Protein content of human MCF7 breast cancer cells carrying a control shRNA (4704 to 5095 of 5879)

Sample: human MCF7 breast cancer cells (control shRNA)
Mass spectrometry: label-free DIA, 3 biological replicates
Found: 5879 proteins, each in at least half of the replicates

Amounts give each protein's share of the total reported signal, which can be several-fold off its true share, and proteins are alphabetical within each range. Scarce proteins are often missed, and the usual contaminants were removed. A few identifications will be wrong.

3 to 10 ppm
AAK1
ABCA2
ABCA3
ACSS1
ADA
ADCY5
ADCY9
AFG2A
AGGF1
AJUBA
AK6
AMACR
AMOTL2
ANAPC16
ANKEF1
ANKIB1
ANKRD30B
ANKRD46
AP5Z1
ARFGEF3
ARHGAP21
ARL1
ARSB
ARSD
ARVCF
ASB7
ATG7
ATP13A3
ATP7A
ATXN1
ATXN10
ATXN1L
ATXN3
AURKA
B4GAT1
BANP
BCL2L11
BIRC5
BLOC1S4
BOD1
BORCS5
BRCC3
BRD9
BRMS1
BTD
C19orf25
C19orf47
C1orf174
CAPN7
CASC3
CASP6
CCDC134
CCN1
CDC23
CDCA2
CDH3
CDK13
CDT1
CEP41
CEP55
CHD7
CLK2
CMC4
CNOT11
COMMD3
COMMD5
COQ3
COQ5
CORO1A
COTL1
CRELD1
CT45A10/CT45A8/CT45A9/…
CTDP1
DCLRE1B
DCP2
DCTN6
DDHD1
DENND4C
DHDDS
DNAJC17
DPY19L3
DYNLL2
EBP
EEPD1
EFHD1
EFNA1
ELMOD2
ELP1
EPN2
ERCC6L
EXOC5
FABP5
FAM185A
FAM241A
FAT1
FCHSD1
FEM1B
FIGNL1
FIZ1
FNDC3B
FOXA1
FOXRED1
FPGS
FSCN1
FUT11
FXN
FYCO1
GEMIN6
GGCX
GIT2
GK5
GLT8D1
GNA12
GPAT3
GTF2H2/GTF2H2C
GTF2H3
GTPBP8
H6PD
HAUS1
HAUS6
HBS1L
HDAC7
HEATR6
HECTD3
HES1
HMGCL
HOMER1
HOOK3
HPF1
HTRA1
HTT
ICOSLG
IFFO2
IGSF8
IKBKB
IMPACT
INO80E
INPP5A
IRF2
ITPR2
JPH1
JTB
KANSL3
KAT2A
KCTD18
KCTD21
KDM4A
KDM5B
KIAA1143
KIF13A
KIF13B
KIF16B
KIF18B
KIF20A
KIF21A
KIF3A
KITLG
KPNA1
KRIT1
L3MBTL2
LIG4
LIN37
LMAN2L
LMF2
LPAR2
LRP10
LTBP1
LYSMD3
MAOA
MAP1S
MAP2K3
MAP2K7
MAPKAPK2
MARVELD2
MCM3AP
MED16
MED19
MED23
MED24
MED6
MED8
MEF2D
MELTF
MEN1
METTL14
METTL3
MFN1
MGST2
MIB1
MICB
MIER1
MLH1
MORC3
MPP2
MRM2
MRPL36
MTCL1
MTERF3
MTFR1L
MTNAP1
MTO1
MTOR
MTR
MYCBP2
NAA30
NAE1
NBAS
NBEA
NCAPG
NCOR1
NDRG1
NEDD1
NFKB1
NFKBIL1
NFXL1
NHS
NLE1
NOL11
NOL12
NOS1AP
NR3C1
NSMCE4A
NT5C
NUB1
NUCKS1
NUDT1
NUDT16L1
OCRL
OGDHL
OSBPL10
OTUD7B
PABIR2
PACS2
PAPOLG
PARP4
PATL1
PCID2
PCTP
PDE6D
PDLIM2
PEX6
PHF1
PHLDB3
PIGH
PIK3C3
PKD2
PKP4
PLA2G15
PLD2
PLEKHH3
PLXDC2
PLXNA3
POLB
POLR1H
POLR3B
POLR3D
POMGNT1
PPIL3
PPIP5K2
PPM1F
PPOX
PPP1R21
PRKAR1B
PROM2
PRPS1
PRR36
PRSS23
PRUNE1
PTMA
PXMP2
QPCTL
RAB11FIP4
RAB4B
RAB6B
RABEP1
RABEPK
RABGGTA
RANBP10
RAPH1
RASEF
RASSF7
RETREG2
RHEB
RIOK1
RIPOR1
RNASEH1
RNF13
RNF167
RPA2
RPS6KA4
RPUSD4
RRAS
RTN2
RUFY2
SCAF4
SDE2
SDR39U1
SDSL
SEC24D
SELENOS
SEMA7A
SENP7
SETD1A
SH3GLB1
SHB
SIRT3
SLC12A4
SLC27A1
SLC2A1
SLC38A9
SMAD4
SMARCAD1
SMC5
SMC6
SMG6
SNAPC2
SNX30
SNX8
SOD1
SPATA13
SPATS2
SPC25
SS18L1
STAMBP
STK25
STXBP4
SYF2
TADA2B
TAF12
TAGLN
TBC1D12
TBC1D20
TBL1XR1
TCTN3
TET2
TGFBRAP1
THSD4
TIPIN
TMC6
TMCC1
TMEM132A
TMEM134
TMEM161A
TMUB2
TNRC18
TOR2A
TRAF2
TRAF4
TRAPPC11
TRMU
TRUB2
TSEN54
TTC39A
TTC5
TXNIP
TXNL4A
UBE2Q1
UBE3C
UGT1A6
USP24
USP34
USP42
UTP25
VANGL1
VEZT
VIRMA
VPS13C
VRK2
WDR20
WDR44
WDR81
WIPF1
WWC1
WWP1
XRN1
XXYLT1
YJU2B
YKT6
ZBTB21
ZFP36L2
ZMAT2
ZNF324
ZNF512
ZNF581
ZNF629
ZNF787
ZNF808
ZNF830
ZNFX1
ZNHIT2
ZNRF1
ZSCAN21